Title: LOC101100266 Cytochrome c oxidase subunit in Felis catus

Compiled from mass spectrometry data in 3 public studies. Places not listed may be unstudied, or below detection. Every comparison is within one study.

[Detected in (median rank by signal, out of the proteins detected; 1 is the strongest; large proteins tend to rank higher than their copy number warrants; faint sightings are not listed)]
• skeletal muscle	#160 of 2100 (1 study)
• heart	#230 of 530 (1 study)
• oocytes	#560 of 3200 (1 study)